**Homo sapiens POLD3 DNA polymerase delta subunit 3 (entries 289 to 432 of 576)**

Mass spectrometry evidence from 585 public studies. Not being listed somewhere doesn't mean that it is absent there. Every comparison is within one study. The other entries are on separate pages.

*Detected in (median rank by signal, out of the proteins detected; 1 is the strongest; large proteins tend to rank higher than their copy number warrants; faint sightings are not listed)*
AsPC-1 cells | #3800 of 6700 (1 study)
JHOC-5 cells | #3900 of 6900 (2 studies, 3000 to 4800)
hTERT RPE-1 cells | #4100 of 7800 (2 studies, 3800 to 4500)
NIH:OVCAR-3 cells | #3300 of 4900 (1 study)
CaOV3 cells | #3300 of 5000 (1 study)
SaOS-2 cells | #3500 of 5400 (2 studies, 2500 to 4400)
MD55A3 cells | #4100 of 7700 (1 study)
iPSC-derived neural cells | #4300 of 8300 (1 study)
Huh7 cells | #4200 of 7600 (7 studies, 3200 to 4700)
LM3 cells | #3500 of 5300 (1 study)
dermal fibroblasts | #3500 of 5200 (2 studies, 2600 to 4400)
MCF10A cells | #4000 of 6800 (4 studies, 1400 to 4400)
fibroblasts (Homo sapiens with Murine respirovirus) | #4100 of 7300 (1 study)
LPS141 cells | #3900 of 6600 (1 study)
SK-N-BE(2) cells (Homo sapiens with Human alphaherpesvirus 3) | #3600 of 5600 (1 study)
HT-1080 cells | #4500 of 8500 (2 studies, 4100 to 5000)
soleus muscle | #3800 of 5800 (1 study)
KURAMOCHI cells | #3500 of 5100 (1 study)
neurons | #3800 of 5800 (1 study)
GAMG cells | #4300 of 7400 (1 study)
BJ-5ta cells | #4000 of 6400 (1 study)
Ewing sarcoma xenograft tumors (Homo sapiens with Mus musculus) | #3800 of 5600 (1 study)
OV81.2 cells | #4300 of 7200 (1 study)
HFFF-TERT fibroblasts (Homo sapiens with Human betaherpesvirus 5) | #4300 of 7000 (2 studies, 3800 to 4700)
SK-MEL-28 cells | #5300 of 11000 (1 study)
RS4;11 cells | #3900 of 5800 (1 study)
HCCLM3 cells | #3900 of 5800 (1 study)
mesenchymal stem cells | #4500 of 7500 (1 study)
peripheral blood AML blasts | #3800 of 5500 (1 study)
patient-derived tumoroids | #4200 of 6600 (1 study)
fibroblasts (Homo sapiens with human cytomegalovirus) | #4200 of 6600 (1 study)
HUVEC | #4900 of 8900 (2 studies, 4300 to 5500)
bone marrow plasma cells | #4000 of 5900 (1 study)
induced neurons | #4700 of 8100 (2 studies, 3600 to 5800)
UT-7 cells | #4000 of 5900 (1 study)
OECM-1 cells | #4300 of 6700 (1 study)
iPSC-derived macrophages | #5000 of 9100 (1 study)
HFFF-TERT fibroblasts (Homo sapiens with human cytomegalovirus) | #4500 of 7300 (1 study)
VCaP cells | #4200 of 6300 (2 studies, 3600 to 4700)
HEL92.1.7 cells | #4000 of 5800 (1 study)
metastatic pancreatic ductal adenocarcinoma tumor | #4400 of 7000 (1 study)
colorectal tumor | #4800 of 8000 (2 studies, 3800 to 5800)
ARPE-19 cells | #4900 of 8300 (1 study)
TT cells | #4800 of 8100 (1 study)
iPSC-derived astrocytes (Homo sapiens with JC polyomavirus) | #4700 of 7600 (1 study)
RCC4 cells | #4300 of 6300 (1 study)
A-498 cells | #4700 of 7400 (1 study)
brain endothelial cells | #5000 of 8500 (1 study)
retinal pigment epithelium | #4700 of 7100 (1 study)
medulloblastoma | #5000 of 8200 (1 study)
umbilical vein endothelial cells | #4500 of 6500 (1 study)
medulloblastoma tumor | #5100 of 8300 (1 study)
lentoid bodies | #5200 of 8700 (1 study)
lung | #4900 of 7800 (2 studies, 3100 to 6800)
hESC-derived organoids | #4800 of 7200 (1 study)
kidney tubular epithelial cells | #5400 of 9200 (1 study)
pancreatic neuroendocrine neoplasm | #4800 of 7000 (1 study)
aortic endothelial cells | #5400 of 8600 (1 study)
ovarian tumor | #5600 of 8900 (1 study)
endothelial colony forming cells | #5400 of 8300 (1 study)
iPSC-derived retinal pigment epithelium | #5200 of 7600 (1 study)
kidney endothelial cells | #5600 of 8500 (1 study)
lung endothelial cells | #5700 of 8500 (1 study)
D283 Med cells | #6200 of 9600 (1 study)
head and neck squamous cell carcinoma tumor | #6100 of 9200 (1 study)

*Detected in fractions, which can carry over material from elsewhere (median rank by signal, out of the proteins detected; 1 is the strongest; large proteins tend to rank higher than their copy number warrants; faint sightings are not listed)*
U2OS cells, nucleus | #460 of 3100 (1 study)
HL-60 cells, nucleus | #520 of 1900 (1 study)
Huh7 cells, cytoplasm | #1200 of 5700 (1 study)
Huh7 cells, nucleus | #1100 of 4200 (1 study)
HEK293F cells, nucleus | #1500 of 5100 (1 study)

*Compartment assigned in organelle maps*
nucleus | NCI-H1568 cells, NCI-H1975 cells, NCI-H2009 cells, NCI-H727 cells, U2OS cells
nucleosol | HCC827 cells, MCF7 cells, NCI-H322 cells

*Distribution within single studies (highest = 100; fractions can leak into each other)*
embryoid bodies 100, induced pluripotent stem cells 80, foreskin fibroblasts 34
HT-29 cells 100, induced pluripotent stem cells 100, RKO cells 48
embryoid bodies 100, embryonic stem cells 96, foreskin fibroblasts 44
embryonic stem cells 100, embryoid bodies 79, foreskin fibroblasts 46
KG-1a cells 100, OCI-AML2 cells 92, Mono-Mac-6 cells 80, MM1 cells 78, down to Kasumi-1 cells 26
RPMI-7951 cells 100, SK-MEL-1 cells 85, A375 cells 72, SH-4 cells 67, down to G-361 cells 33
KYSE-270 cells 100, COR-L24 cells 84, SU.86.86 cells 70, TT cells 35
induced pluripotent stem cells 100, HUVEC 33, iPSC-derived endothelial cells 17
HEK293T cells 100, U2OS cells 86, RPE1 cells 75, HCT116 cells 54
HLE cells 100, SNU-387 cells 88, HLF cells 72, PH5CH hepatocytes 54, down to SNU-182 cells 21
Jurkat cells 100, BLM cells 91, SK-MEL-147 cells 87, A431 cells 73, down to SK-MEL-2 cells 33
Panc 10.05 cells 100, SW1990 cells 87, PANC-1 cells 40, MIA PaCa-2 cells 35, down to AsPC-1 cells 17
HLE cells 100, SNU-387 cells 87, PH5CH-LTm cells 83, HLF cells 72, down to SNU-182 cells 21
A2780 cells 100, ES-2 cells 70, IGROV1 cells 67, JHOC-5 cells 62, down to SK-OV-3 cells 36
NOMO-1 cells 100, MOLM-16 cells 60, K562 cells 44
fractions of HEK293T cells: whole 100, microsomes 60, SEC61b-positive ER membrane vesicles 50

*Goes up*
human A1847 ovarian cancer cells | dBET6-resistant vs parental | 2.1x (n=4)
human A1847 ovarian cancer cells | thalidomide-degrader-resistant vs parental | 2x (n=4)
primary B cells isolated from human peripheral blood and cultured | EBV infection (4 days) vs uninfected | 3.1x (n=3)
primary B cells isolated from human peripheral blood and cultured | EBV infection (7 days) vs uninfected | 2.9x (n=3)
primary B cells isolated from human peripheral blood and cultured | EBV infection (14 days) vs uninfected | 2.1x (n=3)
crude chromatin fraction of human HEK293 cells | heat shock vs control | 1.9x (n=3)
human HEK293 wild-type cells | hypoxia (1% O2, 1 week) vs normoxia (21% O2) | 1.5x (n=3)
human HFF-1 foreskin fibroblasts | HCMV infection (72 h) vs mock, in wild-type cells | 1.7x (n=4)
human hTERT-RPE-1 cells synchronised with palbociclib | 10 h (G2) vs 0 h after release from palbociclib arrest | 1.4x (n=2)
human hTERT-RPE-1 cells synchronised with palbociclib | 15 h (M/early G1) vs 0 h after release from palbociclib arrest | 1.4x (n=2)
human induced pluripotent stem cells 201B7 vs human dermal fibroblasts HDF1388 in culture | iPSC 201B7 vs parental dermal fibroblasts | 7.3x (n=3)
lysosomes isolated by Lyso-IP from human K562 CRISPRi cells (total lysosomal extract) | MYLIP knockdown vs non-targeting control | 6.1x (n=3)
lysosomes isolated by Lyso-IP from human K562 CRISPRi cells (total lysosomal extract) | ATP6V1E1 knockdown vs non-targeting control | 2.8x (n=3)
early-stage non-small cell lung cancer tumours | large cell neuroendocrine carcinoma vs adenocarcinoma | 1.7x (n=10)
3D neural stem cell spheroids derived from human SBAD2 iPSCs by neural induction vs human SBAD2 induced pluripotent stem cells | day 21 neural stem cells vs day 0 iPSCs | 1.6x (n=5)
human RD embryonal rhabdomyosarcoma cells | STAU1 knockdown vs control | 1.6x (n=3)
human induced pluripotent stem cell-derived retinal pigment epithelium monolayers | 12 h after enzymatic dissociation vs undissociated monolayer | 1.3x (n=3)
human induced pluripotent stem cell-derived retinal pigment epithelium monolayers | 48 h after enzymatic dissociation vs undissociated monolayer | 2.2x (n=3)
in vitro differentiated human SGBS adipocytes | rosiglitazone vs DMSO (8 days) | 2.5x (n=3)
in vitro differentiated human SGBS adipocytes | 10 µM TBBPA vs DMSO (8 days) | 1.6x (n=4)
in vitro differentiated human SGBS adipocytes | 10 µM TBBPS vs DMSO (8 days) | 1.7x (n=4)
in vitro differentiated human SGBS adipocytes | 10 µM TCBPA vs DMSO (8 days) | 1.9x (n=4)
human TIG-3 diploid fibroblasts and lines derived from them | hTERT and SV40 T antigen immortalized vs parental | 3.1x (n=4)
human U251 glioblastoma cells under continuous temozolomide treatment | temozolomide for 3 days vs untreated | 1.7x (n=5)
chromatin fraction of human U2OS ARH3 knockout cells | olaparib vs DMSO, both ARH3 knockout with 90 min H2O2 | 1.9x (n=4)

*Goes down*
human 1BR3-hTERT immortalized fibroblasts | 6 Gy irradiation (48 h) vs untreated, in PBRM1 knockout cells | 2.5x (n=2)
human 22Rv1 prostate cancer cells | PeS-9 (4 µM, 48 h) vs DMSO vehicle | 3.1x (n=3)
human A375 melanoma cells | riboflavin-deficient vs 1 µM riboflavin medium, 96 h | 1.8x (n=5)
human A375 melanoma cells | riboflavin-deficient vs 1 µM riboflavin medium, 144 h | 4.7x (n=5)
human A549 lung adenocarcinoma cells | bleomycin (60 ug/mL, 72 h) vs DMSO control | 2.5x (n=5)
human A549 lung carcinoma cells | cisplatin vs dimethylformamide vehicle | 1.7x (n=5)
human A549 lung carcinoma cells | 4 Gy ionizing radiation vs unirradiated, both PRDX6 knockdown | 2.8x (n=3)
human A549 lung carcinoma cells | PRDX6 knockdown vs control siRNA, both with 4 Gy ionizing radiation | 2.3x (n=3)
human BT474 breast cancer cells | 20 µM E2 vs untreated | 1.5x (n=4)
human cerebral organoids derived from stem cells | day 70 vs day 0 of differentiation | 1.8x (n=4)
human cerebral organoids derived from stem cells | day 120 vs day 0 of differentiation | 2.1x (n=4)
differentiated epithelial cells of human colon organoids grown in vitro vs stem cells of human colon organoids grown in vitro | differentiated cells vs stem cells | 1.6x (n=3)
cultured human cancer cells carrying mutant p53 R273H | p53 and p62 double knockdown vs control shRNA | 1.6x (n=2)
cultured human cells | covalent PIN1 inhibitor CL41 vs DMSO | 1.5x (n=2)
human DU145 prostate cancer cells | menadione vs untreated | 1.5x (n=4)
FACS-sorted erythroid cells from in vitro differentiation of human CD34+ hematopoietic stem and progenitor cells | orthochromatic stage vs polychromatophilic stage | 1.7x (n=4)
human GSC456 glioblastoma stem cells | YRDC knockdown vs control knockdown, both in high threonine medium | 1.5x (n=4)
human HCC827 lung adenocarcinoma cells | gefitinib-resistant HCC827/GR vs parental HCC827 | 3.5x (n=3)
human HCCLM3 hepatocellular carcinoma cells | TGFB1 (10 ng/mL, 48 h) vs untreated | 2.2x (n=3)
human FreeStyle 293-F (HEK293) suspension cells | AAV5 triple transfection (72 h) vs mock transfection | 1.6x (n=3)
human HEK293T cells | chronic heat stress 39 °C for 1 day vs 37 °C, wild type | 1.8x (n=3)
human HEK293T cells | chronic heat stress 39 °C for 4 days vs 37 °C, Hsp90α knockout | 1.7x (n=3)
human HEK293T cells | cPDS vs untreated | 1.6x (n=5)
human HEK293T cells | MG132 vs DMSO in cysteine-free medium | 1.7x (n=4)
human HFFF-TERT telomerase-immortalised foreskin fibroblasts | MVA infection with cytosine arabinoside (18 h) vs mock-infected | 1.4x (n=2)
human HMC3 microglial cells | narciclasine (24 h) vs DMSO | 2.2x (n=3)
human HMC3 microglial cells | Torin2 (24 h) vs DMSO | 1.7x (n=3)
human Hs578T breast cancer cells | CD44 siRNA knockdown vs control | 1.4x (n=3)
human HT-1080 fibrosarcoma cells | elesclomol with CuCl2 vs vehicle (DMSO) | 1.7x (n=3)
human HT-1080 fibrosarcoma cells | RSL3 vs vehicle (DMSO) | 1.4x (n=3)
human HT29 colorectal cancer cells | PHD2 and GSTP1 double knockout vs control | 2x (n=3)